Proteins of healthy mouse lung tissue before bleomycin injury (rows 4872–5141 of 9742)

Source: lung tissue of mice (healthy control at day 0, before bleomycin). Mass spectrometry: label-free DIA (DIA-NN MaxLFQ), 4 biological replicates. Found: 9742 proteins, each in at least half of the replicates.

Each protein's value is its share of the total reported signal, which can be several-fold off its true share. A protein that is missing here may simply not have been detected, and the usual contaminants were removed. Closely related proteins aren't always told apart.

4872. Arfgef3 (Brefeldin A-inhibited guanine nucleotide-exchange protein 3); 16 ppm
4873. Tp53bp1 (TP53-binding protein 1); 16 ppm
4874. Tnfsf10 (Tumor necrosis factor ligand superfamily member 10); 16 ppm
4875. Lrrk1 (Leucine-rich repeat serine/threonine-protein kinase 1); 16 ppm
4876. Hs1bp3 (HCLS1-binding protein 3); 16 ppm
4877. Tm9sf1 (Transmembrane 9 superfamily member 1); 16 ppm
4878. Prkag2 (5'-AMP-activated protein kinase subunit gamma-2); 16 ppm
4879. Eif2ak2 (Interferon-induced, double-stranded RNA-activated protein kinase); 16 ppm
4880. Dnase2 (Deoxyribonuclease-2-alpha); 16 ppm
4881. Crnkl1 (Crooked neck-like protein 1); 16 ppm
4882. Dnah9 (Dynein, axonemal, heavy chain 9); 16 ppm
4883. Mrpl23 (Large ribosomal subunit protein uL23m); 16 ppm
4884. Snap47 (Synaptosomal-associated protein 47); 16 ppm
4885. Igkv2-137 (Immunoglobulin kappa chain variable 2-137); 16 ppm
4886. Ube4a (Ubiquitin conjugation factor E4 A); 16 ppm
4887. Pcdhac2 (Protocadherin alpha C2); 16 ppm
4888. Ciz1 (CDKN1A interacting zinc finger protein 1); 16 ppm
4889. Spast (Spastin); 16 ppm
4890. Prpf38a (Pre-mRNA-splicing factor 38A); 16 ppm
4891. H2-Aa (H-2 class II histocompatibility antigen, A-B alpha chain); 16 ppm
4892. Ift172 (Intraflagellar transport protein 172 homolog); 16 ppm
4893. Scnn1a (Epithelial sodium channel subunit alpha); 16 ppm
4894. Mocs1 (Molybdenum cofactor biosynthesis protein 1); 16 ppm
4895. Plekha1 (Pleckstrin homology domain-containing family A member 1); 16 ppm
4896. Zfp764 (Zinc finger protein 764); 16 ppm
4897. Pbx1 (Pre-B-cell leukemia transcription factor 1); 16 ppm
4898. Fip1l1 (Pre-mRNA 3'-end-processing factor FIP1); 16 ppm
4899. Cyld (Ubiquitin carboxyl-terminal hydrolase CYLD); 16 ppm
4900. Lcat (Phosphatidylcholine-sterol acyltransferase); 16 ppm
4901. Zhx3 (Zinc fingers and homeoboxes protein 3); 16 ppm
4902. Ccdc124 (Coiled-coil domain-containing protein 124); 16 ppm
4903. Sap30bp (SAP30-binding protein); 16 ppm
4904. Map4k2 (Mitogen-activated protein kinase kinase kinase kinase 2); 16 ppm
4905. Zfyve21 (Zinc finger FYVE domain-containing protein 21); 16 ppm
4906. Trmt2a (tRNA (uracil-5-)-methyltransferase homolog A); 16 ppm
4907. Mllt1 (Leukemia-associated protein MLLT1); 16 ppm
4908. Ascc2 (Activating signal cointegrator 1 complex subunit 2); 16 ppm
4909. Obsl1 (Obscurin-like protein 1); 16 ppm
4910. Marf1 (Meiosis regulator and mRNA stability factor 1); 16 ppm
4911. Pfdn1 (Prefoldin subunit 1); 16 ppm
4912. Pde6d (Retinal rod rhodopsin-sensitive cGMP 3',5'-cyclic phosphodiesterase subunit delta); 16 ppm
4913. Zc3hc1 (Zinc finger C3HC-type protein 1); 16 ppm
4914. Arhgef28 (Rho guanine nucleotide exchange factor 28); 16 ppm
4915. Ptpn21 (Tyrosine-protein phosphatase non-receptor type 21); 16 ppm
4916. Dnah6 (Dynein, axonemal, heavy chain 6); 16 ppm
4917. Zfpl1 (Zinc finger protein-like 1); 16 ppm
4918. Mical3 ([F-actin]-monooxygenase MICAL3); 16 ppm
4919. Lbh (Protein LBH); 15 ppm
4920. Snrpb2 (U2 small nuclear ribonucleoprotein B''); 15 ppm
4921. Guf1 (Translation factor Guf1, mitochondrial); 15 ppm
4922. Gatm (Glycine amidinotransferase, mitochondrial); 15 ppm
4923. Pgap1 (GPI inositol-deacylase); 15 ppm
4924. Trappc10 (Trafficking protein particle complex subunit 10); 15 ppm
4925. Csnk1g1 (Casein kinase I isoform gamma-1); 15 ppm
4926. Uqcc3 (Ubiquinol-cytochrome-c reductase complex assembly factor 3); 15 ppm
4927. Ube2e3 (Ubiquitin-conjugating enzyme E2 E3); 15 ppm
4928. Dusp23 (Dual specificity protein phosphatase 23); 15 ppm
4929. Nelfb (Negative elongation factor B); 15 ppm
4930. Cdc40 (Pre-mRNA-processing factor 17); 15 ppm
4931. Rbm28 (RNA-binding protein 28); 15 ppm
4932. Igkv8-27 (Immunoglobulin kappa chain variable 8-27); 15 ppm
4933. Afap1l2 (Actin filament-associated protein 1-like 2); 15 ppm
4934. Ciao1 (Probable cytosolic iron-sulfur protein assembly protein CIAO1); 15 ppm
4935. Atg9a (Autophagy-related protein 9A); 15 ppm
4936. Atf7ip (Activating transcription factor 7-interacting protein 1); 15 ppm
4937. Arb2a (Cotranscriptional regulator ARB2A); 15 ppm
4938. Ctnnal1 (Alpha-catulin); 15 ppm
4939. Lamtor5 (Ragulator complex protein LAMTOR5); 15 ppm
4940. Nckap1l (Nck-associated protein 1-like); 15 ppm
4941. Sap130 (Histone deacetylase complex subunit SAP130); 15 ppm
4942. Rrp1b (Ribosomal RNA processing protein 1 homolog B); 15 ppm
4943. Zeb1 (Zinc finger E-box-binding homeobox 1); 15 ppm
4944. Cox15 (Heme A synthase COX15); 15 ppm
4945. Samd4b (Protein Smaug homolog 2); 15 ppm
4946. Angptl2 (Angiopoietin-related protein 2); 15 ppm
4947. 2900026A02Rik (RIKEN cDNA 2900026A02 gene); 15 ppm
4948. Isy1 (Pre-mRNA-splicing factor ISY1 homolog); 15 ppm
4949. Trp53i11 (Tumor protein p53-inducible protein 11); 15 ppm
4950. Clstn1 (Calsyntenin-1); 15 ppm
4951. Rhbdf1 (Inactive rhomboid protein 1); 15 ppm
4952. Pum3 (Pumilio homolog 3); 15 ppm
4953. Slc25a42 (Mitochondrial coenzyme A transporter SLC25A42); 15 ppm
4954. Casp7 (Caspase-7); 15 ppm
4955. Gm7298 (Predicted gene 7298); 15 ppm
4956. Snx14 (Sorting nexin-14); 15 ppm
4957. Mras (Ras-related protein M-Ras); 15 ppm
4958. Wdr6 (tRNA (34-2'-O)-methyltransferase regulator WDR6); 15 ppm
4959. Tnip2 (TNFAIP3-interacting protein 2); 15 ppm
4960. Nefm (Neurofilament medium polypeptide); 15 ppm
4961. Dok2 (Docking protein 2); 15 ppm
4962. Stn1 (CST complex subunit STN1); 15 ppm
4963. Antkmt (Adenine nucleotide translocase lysine N-methyltransferase); 15 ppm
4964. Rab43 (Ras-related protein Rab-43); 15 ppm
4965. Chd2 (Chromodomain-helicase-DNA-binding protein 2); 15 ppm
4966. Ints4 (Integrator complex subunit 4); 15 ppm
4967. Fer (Tyrosine-protein kinase Fer); 15 ppm
4968. Pxk (PX domain-containing protein kinase-like protein); 15 ppm
4969. Gramd4 (GRAM domain-containing protein 4); 15 ppm
4970. Rpl22l1 (Ribosomal protein eL22-like 1); 15 ppm
4971. Nfatc1 (Nuclear factor of activated T-cells, cytoplasmic 1); 15 ppm
4972. S1pr2 (Sphingosine 1-phosphate receptor 2); 15 ppm
4973. Ap3s2 (AP-3 complex subunit sigma-2); 15 ppm
4974. Ppwd1 (Peptidylprolyl isomerase domain and WD repeat-containing protein 1); 15 ppm
4975. Usp48 (Ubiquitin carboxyl-terminal hydrolase 48); 15 ppm
4976. Chuk (Inhibitor of nuclear factor kappa-B kinase subunit alpha); 15 ppm
4977. Apoc1 (Apolipoprotein C-I); 15 ppm
4978. Max (Protein max); 15 ppm
4979. Pias4 (E3 SUMO-protein ligase PIAS4); 15 ppm
4980. Zmynd8 (Zinc finger, MYND-type containing 8); 15 ppm
4981. Esrp2 (Epithelial splicing regulatory protein 2); 15 ppm
4982. Rnaset2a/Rnaset2b (Ribonuclease T2-A); 15 ppm
4983. Mrps23 (Small ribosomal subunit protein mS23); 15 ppm
4984. Nudcd2 (NudC domain-containing protein 2); 15 ppm
4985. Ddx41 (Probable ATP-dependent RNA helicase DDX41); 15 ppm
4986. Zdhhc5 (Palmitoyltransferase ZDHHC5); 15 ppm
4987. Srbd1 (S1 RNA-binding domain-containing protein 1); 15 ppm
4988. Spats2l (SPATS2-like protein); 15 ppm
4989. Dvl1 (Segment polarity protein dishevelled homolog DVL-1); 15 ppm
4990. Mcm4 (DNA replication licensing factor MCM4); 15 ppm
4991. Tbx3 (T-box transcription factor TBX3); 15 ppm
4992. Dym (Dymeclin); 15 ppm
4993. Rnasel (2-5A-dependent ribonuclease); 15 ppm
4994. H2bc9/H2bc4 (Histone H2B type 1-H); 15 ppm
4995. Poldip3 (Polymerase delta-interacting protein 3); 15 ppm
4996. Abcb4 (Phosphatidylcholine translocator ABCB4); 15 ppm
4997. Wdr45 (WD repeat domain phosphoinositide-interacting protein 4); 15 ppm
4998. Dpcd (Protein DPCD); 15 ppm
4999. Ncdn (Neurochondrin); 15 ppm
5000. Eloa (Elongin-A); 15 ppm
5001. Afg3l1 (Mitochondrial inner membrane m-AAA protease component AFG3L1); 15 ppm
5002. Riox1 (Ribosomal oxygenase 1); 15 ppm
5003. Trpv2 (Transient receptor potential cation channel subfamily V member 2); 15 ppm
5004. Clec16a (Protein CLEC16A); 15 ppm
5005. Upk1b (Uroplakin-1b); 15 ppm
5006. Gimap5 (GTPase IMAP family member 5); 15 ppm
5007. Ube2q1 (Ubiquitin-conjugating enzyme E2 Q1); 15 ppm
5008. Nufip2 (FMR1-interacting protein NUFIP2); 15 ppm
5009. Otud4 (OTU domain-containing protein 4); 15 ppm
5010. Crb3 (Protein crumbs homolog 3); 15 ppm
5011. Wdr74 (WD repeat-containing protein 74); 15 ppm
5012. Angpt1 (Angiopoietin-1); 15 ppm
5013. Polr3e (DNA-directed RNA polymerase III subunit RPC5); 15 ppm
5014. Dnah2 (Dynein axonemal heavy chain 2); 15 ppm
5015. Hid1 (Protein HID1); 15 ppm
5016. Chid1 (Chitinase domain-containing protein 1); 15 ppm
5017. Dop1a (Protein DOP1A); 15 ppm
5018. Angel2 (Protein angel homolog 2); 15 ppm
5019. IntS13 (Integrator complex subunit 13); 15 ppm
5020. Slc30a9 (Proton-coupled zinc antiporter SLC30A9, mitochondrial); 15 ppm
5021. Ints9 (Integrator complex subunit 9); 15 ppm
5022. Znf592 (Zinc finger protein 592); 15 ppm
5023. Traf7 (E3 ubiquitin-protein ligase TRAF7); 15 ppm
5024. Serhl (Serine hydrolase-like protein); 15 ppm
5025. Igfbp6 (Insulin-like growth factor-binding protein 6); 15 ppm
5026. Xpc (DNA repair protein complementing XP-C cells homolog); 15 ppm
5027. Bltp3b (Bridge-like lipid transfer protein family member 3B); 15 ppm
5028. Tnfaip3 (Tumor necrosis factor alpha-induced protein 3); 15 ppm
5029. Adap2 (Arf-GAP with dual PH domain-containing protein 2); 15 ppm
5030. Carnmt1 (Carnosine N-methyltransferase); 15 ppm
5031. Slco3a1 (Solute carrier organic anion transporter family member 3A1); 15 ppm
5032. Ces2e (Pyrethroid hydrolase Ces2e); 15 ppm
5033. Seh1l (Nucleoporin SEH1); 15 ppm
5034. Optn (Optineurin); 15 ppm
5035. Isg20 (Interferon-stimulated gene 20 kDa protein); 15 ppm
5036. Mkrn2 (E3 ubiquitin-protein ligase makorin-2); 15 ppm
5037. Cyfip2 (Cytoplasmic FMR1-interacting protein 2); 15 ppm
5038. Apcs (Serum amyloid P-component); 15 ppm
5039. Thumpd3 (tRNA (guanine(6)-N(2))-methyltransferase THUMP3); 15 ppm
5040. She (SH2 domain-containing adapter protein E); 15 ppm
5041. Tubgcp3 (Gamma-tubulin complex component 3); 15 ppm
5042. Tmem176a (Transmembrane protein 176A); 15 ppm
5043. Pxmp4 (Peroxisomal membrane protein 4); 15 ppm
5044. Gnl2 (Nucleolar GTP-binding protein 2); 15 ppm
5045. Commd7 (COMM domain-containing protein 7); 15 ppm
5046. Ighmbp2 (DNA-binding protein SMUBP-2); 15 ppm
5047. Fcer1g (High affinity immunoglobulin epsilon receptor subunit gamma); 15 ppm
5048. Hypk (Huntingtin-interacting protein K); 15 ppm
5049. Lrrc8d (Volume-regulated anion channel subunit LRRC8D); 15 ppm
5050. Stx3 (Syntaxin-3); 15 ppm
5051. Tdrd7 (Tudor domain-containing protein 7); 15 ppm
5052. Prnp (Major prion protein); 15 ppm
5053. Igfals (Insulin-like growth factor-binding protein complex acid labile subunit); 15 ppm
5054. Mafg (Transcription factor MafG); 15 ppm
5055. Sgsh (N-sulfoglucosamine sulfohydrolase); 15 ppm
5056. Bid (BH3-interacting domain death agonist); 15 ppm
5057. Coq7 (NADPH-dependent 3-demethoxyubiquinone 3-hydroxylase, mitochondrial); 15 ppm
5058. Ppp1r10 (Serine/threonine-protein phosphatase 1 regulatory subunit 10); 15 ppm
5059. Gpm6a (Neuronal membrane glycoprotein M6-a); 15 ppm
5060. Esrp1 (Epithelial splicing regulatory protein 1); 15 ppm
5061. Stx17 (Syntaxin-17); 15 ppm
5062. Tmub1 (Transmembrane and ubiquitin-like domain-containing protein 1); 15 ppm
5063. Agr3 (Anterior gradient protein 3); 15 ppm
5064. Traf1 (TNF receptor-associated factor 1); 15 ppm
5065. Map2k5 (Dual specificity mitogen-activated protein kinase kinase 5); 15 ppm
5066. Cadps2 (Calcium-dependent secretion activator 2); 15 ppm
5067. Slc12a6 (Solute carrier family 12 member 6); 15 ppm
5068. Dnajb12 (DnaJ homolog subfamily B member 12); 15 ppm
5069. Prodh (Proline dehydrogenase 1, mitochondrial); 15 ppm
5070. Grap (GRB2-related adapter protein); 15 ppm
5071. Hexim1 (Protein HEXIM1); 15 ppm
5072. Kcnj13 (Inward rectifier potassium channel 13); 15 ppm
5073. Mcm7 (DNA replication licensing factor MCM7); 15 ppm
5074. Cth (Cystathionine gamma-lyase); 15 ppm
5075. Idi1 (Isopentenyl-diphosphate Delta-isomerase 1); 15 ppm
5076. Cars2 (Probable cysteine--tRNA ligase, mitochondrial); 15 ppm
5077. Akap1 (A-kinase anchor protein 1, mitochondrial); 15 ppm
5078. Rsbn1l (Round spermatid basic protein 1-like); 15 ppm
5079. Tyw5 (tRNA wybutosine-synthesizing protein 5); 15 ppm
5080. Txndc11 (Thioredoxin domain-containing protein 11); 15 ppm
5081. Zc3h12a (Endoribonuclease ZC3H12A); 15 ppm
5082. Nt5c (5'(3')-deoxyribonucleotidase, cytosolic type); 15 ppm
5083. Igfbp3 (Insulin-like growth factor-binding protein 3); 15 ppm
5084. Pole3 (DNA polymerase epsilon subunit 3); 15 ppm
5085. C1galt1c1 (C1GALT1-specific chaperone 1); 15 ppm
5086. Bmi1 (Polycomb complex protein BMI-1); 15 ppm
5087. Ube2j1 (Ubiquitin-conjugating enzyme E2 J1); 15 ppm
5088. Tsc22d4 (TSC22 domain family protein 4); 15 ppm
5089. Cpn1 (Carboxypeptidase N catalytic chain); 14 ppm
5090. Cnpy4 (Protein canopy homolog 4); 14 ppm
5091. Ppp4c (Serine/threonine-protein phosphatase 4 catalytic subunit); 14 ppm
5092. Septin5 (Septin-5); 14 ppm
5093. Kalrn (Kalirin); 14 ppm
5094. Slc39a7 (Zinc transporter SLC39A7); 14 ppm
5095. Selenoh (Selenoprotein H); 14 ppm
5096. Arpp19 (cAMP-regulated phosphoprotein 19); 14 ppm
5097. Fxn (Frataxin, mitochondrial); 14 ppm
5098. Skap2 (Src kinase-associated phosphoprotein 2); 14 ppm
5099. Map7 (Ensconsin); 14 ppm
5100. Smad5 (Mothers against decapentaplegic homolog 5); 14 ppm
5101. Rnf170 (E3 ubiquitin-protein ligase RNF170); 14 ppm
5102. A430005L14Rik (RIKEN cDNA A430005L14 gene); 14 ppm
5103. Wdr43 (WD repeat-containing protein 43); 14 ppm
5104. Jmy (Junction-mediating and -regulatory protein); 14 ppm
5105. Dbr1 (Lariat debranching enzyme); 14 ppm
5106. Dock11 (Dedicator of cytokinesis protein 11); 14 ppm
5107. Myo10 (Unconventional myosin-X); 14 ppm
5108. Ndufaf7 (Protein arginine methyltransferase NDUFAF7, mitochondrial); 14 ppm
5109. Ei24 (Etoposide-induced protein 2.4); 14 ppm
5110. Ints1 (Integrator complex subunit 1); 14 ppm
5111. Ylpm1 (YLP motif-containing protein 1); 14 ppm
5112. Dpy19l1 (Protein C-mannosyl-transferase DPY19L1); 14 ppm
5113. Qsox2 (Sulfhydryl oxidase 2); 14 ppm
5114. Trmt5 (tRNA (guanine(37)-N(1))-methyltransferase); 14 ppm
5115. Slc25a17 (Peroxisomal membrane protein PMP34); 14 ppm
5116. Dvl3 (Segment polarity protein dishevelled homolog DVL-3); 14 ppm
5117. Prpf39 (Pre-mRNA-processing factor 39); 14 ppm
5118. Fadd (FAS-associated death domain protein); 14 ppm
5119. Misp3 (MISP family member 3); 14 ppm
5120. Rp1 (Retinitis pigmentosa 1 (human)); 14 ppm
5121. Dipk2a (Divergent protein kinase domain 2A); 14 ppm
5122. Slc6a6 (Sodium- and chloride-dependent taurine transporter); 14 ppm
5123. Rfc5 (Replication factor C subunit 5); 14 ppm
5124. Crtap (Cartilage-associated protein); 14 ppm
5125. Ints14 (Integrator complex subunit 14); 14 ppm
5126. Snx13 (Sorting nexin-13); 14 ppm
5127. Hbbt1 (Beta-globin); 14 ppm
5128. Xrcc4 (DNA repair protein XRCC4); 14 ppm
5129. Oard1 (ADP-ribose glycohydrolase OARD1); 14 ppm
5130. Pef1 (Peflin); 14 ppm
5131. Colgalt2 (Procollagen galactosyltransferase 2); 14 ppm
5132. Med23 (Mediator of RNA polymerase II transcription subunit 23); 14 ppm
5133. Mrrf (Ribosome-recycling factor, mitochondrial); 14 ppm
5134. Zdhhc13 (Palmitoyltransferase ZDHHC13); 14 ppm
5135. Nelfcd (Negative elongation factor D); 14 ppm
5136. Mier1 (Mesoderm induction early response protein 1); 14 ppm
5137. Bola2 (BolA-like protein 2); 14 ppm
5138. Ttc7a (Tetratricopeptide repeat protein 7A); 14 ppm
5139. Dnajc25 (DnaJ homolog subfamily C member 25); 14 ppm
5140. D3Ertd751e (UPF0462 protein C4orf33 homolog); 14 ppm
5141. Bspry (B box and SPRY domain-containing protein); 14 ppm